Title: Cttnbp2, Cortactin-binding protein 2 in Rattus norvegicus

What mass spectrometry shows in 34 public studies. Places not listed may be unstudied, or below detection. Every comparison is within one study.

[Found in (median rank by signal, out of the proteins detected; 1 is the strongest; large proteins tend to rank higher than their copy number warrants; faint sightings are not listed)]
spleen [no. 510 of 2600 (1 study)]
medial prefrontal cortex [no. 690 of 4500 (1 study)]
lateral septum [no. 770 of 3800 (1 study)]
nucleus accumbens [no. 1300 of 5900 (2 studies, 890 to 1600)]
frontal cortex [no. 1300 of 5800 (2 studies, 840 to 1700)]
hippocampus [no. 1100 of 4200 (10 studies, middle half 960 to 1600)]
lung [no. 930 of 2700 (1 study)]
cerebellum molecular layer [no. 1400 of 5100 (1 study)]
visual cortex [no. 1000 of 1900 (1 study)]
cerebral cortex [no. 1500 of 3900 (1 study)]
neocortex [no. 1400 of 3300 (1 study)]
brain [no. 1400 of 3200 (7 studies, 500 to 2100)]
cortical neurons [no. 1800 of 4700 (1 study)]
cerebellar white matter [no. 1900 of 4900 (1 study)]
INS-1 832/13 cells [no. 1600 of 3200 (1 study)]
medial amygdala [no. 2000 of 4500 (1 study)]
oligodendrocyte precursor cells [no. 2000 of 3400 (1 study)]
kidney [no. 2500 of 5100 (2 studies, 1800 to 3200)]
spinal cord [no. 3100 of 6200 (3 studies, 2100 to 4100)]

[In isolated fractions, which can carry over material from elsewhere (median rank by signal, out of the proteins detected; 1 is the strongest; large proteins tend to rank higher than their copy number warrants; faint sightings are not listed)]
hippocampus, synaptoneurosomes [no. 740 of 3800 (1 study)]
frontal cortex, synaptosomes [no. 1600 of 6700 (1 study)]

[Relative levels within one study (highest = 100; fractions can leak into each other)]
brain 100, spleen 69, lung 66, kidney 15, down to testis 7

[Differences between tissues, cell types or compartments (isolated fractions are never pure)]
synaptic vesicle fraction vs synaptosome fraction [Rattus norvegicus brain]: 4.1-fold lower (n=3)
kidney vs lung [Rattus norvegicus]: 4-fold lower (n=8, technical repeats)